Title: Metabolites in leaves of Arabidopsis thaliana nit1 knockout versus wild-type Col-0 plants

Nit1 (At4g08790) is an amidase that breaks down deaminated glutathione, a damage product formed when aminotransferases accidentally act on the amino group of glutathione's gamma-glutamyl moiety. Leaves from 4-week-old soil-grown wild-type Col-0 plants and a Nit1 knockout were profiled by untargeted HILIC LC-MS in positive ion mode.

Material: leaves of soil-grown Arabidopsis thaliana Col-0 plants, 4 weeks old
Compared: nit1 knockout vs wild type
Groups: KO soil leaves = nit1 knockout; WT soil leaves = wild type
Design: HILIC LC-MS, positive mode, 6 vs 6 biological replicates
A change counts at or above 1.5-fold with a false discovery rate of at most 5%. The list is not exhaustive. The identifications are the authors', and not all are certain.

Of 256 compounds tested, 5 were higher and 5 lower in “KO soil leaves” than in “WT soil leaves”.

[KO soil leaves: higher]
Cystathionine [12x]
Saccharopine [2.1x]
Melibiose [1.9x]
5-Methylcytidine [1.8x]
2-alpha-Mannobiose [1.6x]

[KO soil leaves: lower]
Sinapine [11x]
Homoserine lactone [2.7x]
N2-Acetylornithine [1.8x]
Rutin [1.5x]
Kaempferol 7-O-neohesperidoside [1.5x]

The largest rise is in cystathionine, an intermediate linking cysteine to methionine synthesis, and the largest fall is in sinapine, a choline ester of sinapic acid. Identities come from untargeted library matching and are not all confirmed.